## Human NB1 neuroblastoma cells after 24 h of ALKAL2 compared with untreated cells

ALKAL2 binds and activates the ALK receptor tyrosine kinase, which drives a subset of neuroblastomas. Human NB1 neuroblastoma cells were stimulated with recombinant ALKAL2 for 24 hours and compared with unstimulated cells. This shows which proteins change once ALK signalling has had time to alter gene expression.

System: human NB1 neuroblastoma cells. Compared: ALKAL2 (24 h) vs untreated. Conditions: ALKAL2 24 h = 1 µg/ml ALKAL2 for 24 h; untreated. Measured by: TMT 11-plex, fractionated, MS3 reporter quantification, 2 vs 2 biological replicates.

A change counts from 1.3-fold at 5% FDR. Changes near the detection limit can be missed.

Of 6662 proteins compared, 101 were higher and 68 lower in “ALKAL2 24 h” than in “untreated”.

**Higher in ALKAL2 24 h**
VIP peptides (VIP): 4.6×, 2/2 agree; Tenascin (TNC): 3.6×, 2/2 agree; LIM and cysteine-rich domains protein 1 (LMCD1): 3.5×, 2/2 agree; Insulin-like growth factor-binding protein 5 (IGFBP5): 2.9×, 2/2 agree; Solute carrier family 2, facilitated glucose transporter member 14 (SLC2A14): 2.9×, 2/2 agree; Transcription factor JunB (JUNB): 2.6×, 2/2 agree; Histamine H1 receptor (HRH1): 2.4×, 2/2 agree; Fos-related antigen 2 (FOSL2): 2.3×, 2/2 agree; Neuromodulin (GAP43): 2.2×, 2/2 agree; Nuclear receptor-interacting protein 1 (NRIP1): 2.2×, 2/2 agree; Striatin-interacting protein 2 (STRIP2): 2.1×, 2/2 agree; Oxysterol-binding protein-related protein 6 (OSBPL6): 2.1×, 2/2 agree; Annexin A1 (ANXA1): 2.1×, 2/2 agree; Leucine zipper putative tumor suppressor 1 (LZTS1): 2×, 2/2 agree; GTP-binding protein GEM (GEM): 2×, 2/2 agree; Cysteine and glycine-rich protein 2 (CSRP2): 2×, 2/2 agree; E3 ubiquitin-protein ligase TRIM47 (TRIM47): 2×, 2/2 agree; Major vault protein (MVP): 2×, 2/2 agree; Semaphorin-3A (SEMA3A): 2×, 2/2 agree; CD44 antigen (CD44): 2×, 2/2 agree; Signal-induced proliferation-associated 1-like protein 2 (SIPA1L2): 1.8×, 2/2 agree; Protein Spindly (SPDL1): 1.7×, 2/2 agree; Guanine nucleotide-binding protein G(I)/G(S)/G(O) subunit gamma-5 (GNG5): 1.7×, 2/2 agree; E3 ubiquitin-protein ligase DTX3L (DTX3L): 1.7×, 2/2 agree.
G2/mitotic-specific cyclin-B1 (CCNB1): 1.7×, 2/2 agree; Ensconsin (MAP7): 1.7×, 2/2 agree; Phospholipid scramblase 1 (PLSCR1): 1.7×, 2/2 agree; Rho GTPase-activating protein 11A (ARHGAP11A): 1.7×, 2/2 agree; Major prion protein (PRNP): 1.6×, 2/2 agree; Thymidine kinase, cytosolic (TK1): 1.6×, 2/2 agree; Transcriptional repressor scratch 2 (SCRT2): 1.6×, 2/2 agree; Protein prune homolog 2 (PRUNE2): 1.6×, 2/2 agree; Neurosecretory protein VGF (VGF): 1.6×, 2/2 agree; PDZ and LIM domain protein 4 (PDLIM4): 1.6×, 2/2 agree; Cdc42 effector protein 4 (CDC42EP4): 1.6×, 2/2 agree; Protein diaphanous homolog 3 (DIAPH3): 1.6×, 2/2 agree; Targeting protein for Xklp2 (TPX2): 1.6×, 2/2 agree; Ephrin type-A receptor 4 (EPHA4): 1.6×, 2/2 agree; Transmembrane protein 51 (TMEM51): 1.6×, 2/2 agree; DnaJ homolog subfamily C member 12 (DNAJC12): 1.6×, 2/2 agree; SH2 domain-containing adapter protein B (SHB): 1.6×, 2/2 agree; Metabotropic glycine receptor (GPR158): 1.6×, 2/2 agree; Nicotinamide phosphoribosyltransferase (NAMPT): 1.6×, 2/2 agree; G2 and S phase-expressed protein 1 (GTSE1): 1.5×, 2/2 agree; Sphingomyelin phosphodiesterase 3 (SMPD3): 1.5×, 2/2 agree; 3'-5' exoribonuclease 1 (ERI1): 1.5×, 2/2 agree; Zyxin (ZYX): 1.5×, 2/2 agree; WD repeat-containing protein 62 (WDR62): 1.5×, 2/2 agree.
Neuronal calcium sensor 1 (NCS1): 1.5×, 2/2 agree; Histone acetyltransferase KAT5 (KAT5): 1.5×, 2/2 agree; Ubiquitin-conjugating enzyme E2 S (UBE2S): 1.5×, 2/2 agree; Zinc transporter ZIP1 (SLC39A1): 1.5×, 2/2 agree; ER degradation-enhancing alpha-mannosidase-like protein 3 (EDEM3): 1.5×, 2/2 agree; Dynamin-binding protein (DNMBP): 1.5×, 2/2 agree; Protein mono-ADP-ribosyltransferase PARP4 (PARP4): 1.5×, 2/2 agree; High affinity nerve growth factor receptor (NTRK1): 1.5×, 2/2 agree; Hexokinase-2 (HK2): 1.5×, 2/2 agree; cGMP-inhibited 3',5'-cyclic phosphodiesterase 3A (PDE3A): 1.5×, 2/2 agree; Transgelin-2 (TAGLN2): 1.5×, 2/2 agree; Ubiquitin-conjugating enzyme E2 C (UBE2C): 1.5×, 2/2 agree; E3 ubiquitin-protein ligase RNF168 (RNF168): 1.5×, 2/2 agree; Collagen alpha-2(VI) chain (COL6A2): 1.5×, 2/2 agree; Mitotic checkpoint serine/threonine-protein kinase BUB1 beta (BUB1B): 1.5×, 2/2 agree; Leucine zipper protein 1 (LUZP1): 1.4×, 2/2 agree; Hydroxymethylglutaryl-CoA synthase, cytoplasmic (HMGCS1): 1.4×, 2/2 agree; Extracellular matrix protein 1 (ECM1): 1.4×, 2/2 agree; Caspase-3 (CASP3): 1.4×, 2/2 agree; Tight junction protein 2 (TJP2): 1.4×, 2/2 agree; Nuclear distribution protein nudE-like 1 (NDEL1): 1.4×, 2/2 agree; Protein mono-ADP-ribosyltransferase PARP14 (PARP14): 1.4×, 2/2 agree; Sequestosome-1 (SQSTM1): 1.4×, 2/2 agree; Pleckstrin homology domain-containing family A member 5 (PLEKHA5): 1.4×, 2/2 agree.
Formin-binding protein 1 (FNBP1): 1.4×, 2/2 agree; Argininosuccinate synthase (ASS1): 1.4×, 2/2 agree; Phosphatidylinositol 5-phosphate 4-kinase type-2 alpha (PIP4K2A): 1.4×, 2/2 agree; Transcription factor HIVEP2 (HIVEP2): 1.4×, 2/2 agree; Neuronal migration protein doublecortin (DCX): 1.4×, 2/2 agree; Paired mesoderm homeobox protein 2A (PHOX2A): 1.4×, 2/2 agree; Ankycorbin (RAI14): 1.4×, 2/2 agree; Serine/threonine-protein kinase 4 (STK4): 1.4×, 2/2 agree; Ras-related protein Rab-27A (RAB27A): 1.4×, 2/2 agree; Beta-galactoside alpha-2,6-sialyltransferase 1 (ST6GAL1): 1.4×, 2/2 agree; Importin subunit alpha-1 (KPNA2): 1.4×, 2/2 agree; Cyclic AMP-responsive element-binding protein 5 (CREB5): 1.4×, 2/2 agree; Nuclear prelamin A recognition factor (NARF): 1.4×, 2/2 agree; Ras-related protein M-Ras (MRAS): 1.4×, 2/2 agree; Protein Aster-A (GRAMD1A): 1.4×, 2/2 agree; Translationally-controlled tumor protein (TPT1): 1.4×, 2/2 agree; TRPM8 channel-associated factor 1 (TCAF1): 1.3×, 2/2 agree; Perilipin-3 (PLIN3): 1.3×, 2/2 agree; Cell division cycle protein 27 homolog (CDC27): 1.3×, 2/2 agree; Phostensin (PPP1R18): 1.3×, 2/2 agree; Neuroendocrine convertase 1 (PCSK1): 1.3×, 2/2 agree; Acyl-CoA 6-desaturase (FADS2): 1.3×, 2/2 agree; Calpastatin (CAST): 1.3×, 2/2 agree; Afadin (AFDN): 1.3×, 2/2 agree.
B-cell CLL/lymphoma 7 protein family member B (BCL7B): 1.3×, 2/2 agree; Tryptophan--tRNA ligase, cytoplasmic (WARS1): 1.3×, 2/2 agree; Lanosterol 14-alpha demethylase (CYP51A1): 1.3×, 2/2 agree; Spermatogenesis-associated serine-rich protein 2 (SPATS2): 1.3×, 2/2 agree; Serine/threonine-protein phosphatase 6 regulatory ankyrin repeat subunit C (ANKRD52): 1.3×, 2/2 agree.

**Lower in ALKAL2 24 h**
Paired mesoderm homeobox protein 2B (PHOX2B): 2.2×, 2/2 agree; Kinesin-like protein KIF3C (KIF3C): 2.2×, 2/2 agree; Netrin receptor UNC5A (UNC5A): 1.9×, 2/2 agree; Sestrin-3 (SESN3): 1.9×, 2/2 agree; Immunoglobulin superfamily containing leucine-rich repeat protein (ISLR): 1.9×, 2/2 agree; Integrin alpha-11 (ITGA11): 1.9×, 2/2 agree; Forkhead box protein O3 (FOXO3): 1.9×, 2/2 agree; Programmed cell death protein 4 (PDCD4): 1.8×, 2/2 agree; Chromogranin-A (CHGA): 1.8×, 2/2 agree; Matrix metalloproteinase-15 (MMP15): 1.7×, 2/2 agree; Sodium channel regulatory subunit beta-3 (SCN3B): 1.7×, 2/2 agree; Sprouty-related, EVH1 domain-containing protein 2 (SPRED2): 1.7×, 2/2 agree; Eukaryotic elongation factor 2 kinase (EEF2K): 1.6×, 2/2 agree; AP-4 complex accessory subunit RUSC2 (RUSC2): 1.6×, 2/2 agree; Secretogranin-1 (CHGB): 1.6×, 2/2 agree; Potassium/sodium hyperpolarization-activated cyclic nucleotide-gated channel 2 (HCN2): 1.6×, 2/2 agree; Sortilin-related receptor (SORL1): 1.6×, 2/2 agree; Extracellular sulfatase Sulf-2 (SULF2): 1.6×, 2/2 agree; Metalloreductase STEAP3 (STEAP3): 1.6×, 2/2 agree; Neuronal vesicle trafficking-associated protein 1 (NSG1): 1.6×, 2/2 agree; Deoxyribonuclease-2-alpha (DNASE2): 1.6×, 2/2 agree; Protein HEG homolog 1 (HEG1): 1.6×, 2/2 agree; UPF0606 protein KIAA1549 (KIAA1549): 1.5×, 2/2 agree; Synapsin-2 (SYN2): 1.5×, 2/2 agree.
Rho guanine nucleotide exchange factor 28 (ARHGEF28): 1.5×, 2/2 agree; Mannosyl-oligosaccharide 1,2-alpha-mannosidase IC (MAN1C1): 1.5×, 2/2 agree; Adenylate kinase isoenzyme 5 (AK5): 1.5×, 2/2 agree; Homeobox protein cut-like 2 (CUX2): 1.5×, 2/2 agree; GDNF family receptor alpha-2 (GFRA2): 1.5×, 2/2 agree; Splicing regulator ARVCF (ARVCF): 1.5×, 2/2 agree; Protein lifeguard 2 (FAIM2): 1.5×, 2/2 agree; 1-phosphatidylinositol 4,5-bisphosphate phosphodiesterase beta-4 (PLCB4): 1.5×, 2/2 agree; Pleckstrin homology domain-containing family A member 6 (PLEKHA6): 1.5×, 2/2 agree; Sodium/calcium exchanger 3 (SLC8A3): 1.5×, 2/2 agree; Carboxypeptidase E (CPE): 1.4×, 2/2 agree; Glutamate receptor ionotropic, kainate 3 (GRIK3): 1.4×, 2/2 agree; Probable E3 ubiquitin-protein ligase DTX3 (DTX3): 1.4×, 2/2 agree; Neural cell adhesion molecule L1 (L1CAM): 1.4×, 2/2 agree; Lysosome-associated membrane glycoprotein 5 (LAMP5): 1.4×, 2/2 agree; Cyclin-dependent kinase inhibitor 1B (CDKN1B): 1.4×, 2/2 agree; Mothers against decapentaplegic homolog 9 (SMAD9): 1.4×, 2/2 agree; Agrin (AGRN): 1.4×, 2/2 agree; ALK tyrosine kinase receptor (ALK): 1.4×, 2/2 agree; Prosaposin (PSAP): 1.4×, 2/2 agree; Plasma membrane calcium-transporting ATPase 2 (ATP2B2): 1.4×, 2/2 agree; G-protein coupled receptor family C group 5 member C (GPRC5C): 1.4×, 2/2 agree; Neuroblast differentiation-associated protein AHNAK (AHNAK): 1.4×, 2/2 agree; Elongation factor 1-alpha 2 (EEF1A2): 1.4×, 2/2 agree.
Contactin-1 (CNTN1): 1.4×, 2/2 agree; Small G protein signaling modulator 1 (SGSM1): 1.4×, 2/2 agree; Plasma membrane calcium-transporting ATPase 3 (ATP2B3): 1.3×, 2/2 agree; Proteasome maturation protein (POMP): 1.3×, 2/2 agree; Secretogranin-2 (SCG2): 1.3×, 2/2 agree; Neuron navigator 1 (NAV1): 1.3×, 2/2 agree; Sodium/potassium-transporting ATPase subunit alpha-3 (ATP1A3): 1.3×, 2/2 agree; ProSAAS (PCSK1N): 1.3×, 2/2 agree; GTP-binding protein Di-Ras1 (DIRAS1): 1.3×, 2/2 agree; Plexin-A3 (PLXNA3): 1.3×, 2/2 agree; Probable phospholipid-transporting ATPase IIA (ATP9A): 1.3×, 2/2 agree; Protein FAM107B (FAM107B): 1.3×, 2/2 agree; LIM domain-binding protein 3 (LDB3): 1.3×, 2/2 agree; SH2 domain-containing adapter protein D (SHD): 1.3×, 2/2 agree; Voltage-dependent calcium channel subunit alpha-2/delta-1 (CACNA2D1): 1.3×, 2/2 agree; Secretogranin-3 (SCG3): 1.3×, 2/2 agree; Oxysterol-binding protein-related protein 1 (OSBPL1A): 1.3×, 2/2 agree; Cellular retinoic acid-binding protein 2 (CRABP2): 1.3×, 2/2 agree; Immunoglobulin superfamily member 3 (IGSF3): 1.3×, 2/2 agree; Hydroxyacylglutathione hydrolase, mitochondrial (HAGH): 1.3×, 2/2 agree.

Among the proteins that rise are the neuropeptide VIP, tenascin, IGFBP5, the neuronal growth protein GAP43 and the AP-1 transcription factors JUNB and FOSL2, which are classic products of receptor tyrosine kinase–MAPK signalling. Proteins that fall include FOXO3, PDCD4 and the sympathoadrenal factor PHOX2B, as well as the secretory granule proteins chromogranin A and secretogranin-1.